Title: fabI, Enoyl-[acyl-carrier-protein] reductase [NADH] FabI, Helicobacter pylori

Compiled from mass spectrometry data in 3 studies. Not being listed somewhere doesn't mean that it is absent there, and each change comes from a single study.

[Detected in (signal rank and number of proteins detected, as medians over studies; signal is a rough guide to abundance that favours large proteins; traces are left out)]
cultured cells [no. 280 of 1100 (3 studies, 230 to 290)]

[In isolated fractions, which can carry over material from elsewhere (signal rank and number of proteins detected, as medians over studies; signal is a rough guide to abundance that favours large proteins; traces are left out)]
cultured cells, shaving supernatant [no. 140 of 800 (1 study)]

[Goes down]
shaving supernatant of live Helicobacter pylori strain J99 cells; trypsin shaving vs no trypsin, 10 min, unfixed cells: 1.8× (n=4)
shaving supernatant of live Helicobacter pylori strain J99 cells; trypsin shaving vs no trypsin, 20 min, unfixed cells: 1.5× (n=4)
shaving supernatant of live Helicobacter pylori strain J99 cells; trypsin shaving vs no trypsin, 30 min, unfixed cells: 1.7× (n=4)